POL5, DNA-directed DNA polymerase in Candida albicans

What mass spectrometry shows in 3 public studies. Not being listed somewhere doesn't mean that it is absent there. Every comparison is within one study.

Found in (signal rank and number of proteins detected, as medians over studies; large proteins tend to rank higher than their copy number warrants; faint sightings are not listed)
  cultured cells  no. 1200 of 3800 (2 studies, 900 to 1600)
  bone marrow-derived macrophages (Mus musculus with Candida albicans)  no. 5900 of 9300 (1 study)

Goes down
  Candida albicans SC5314 cells | Lee medium vs YNB minimal medium | 2.6-fold (n=4)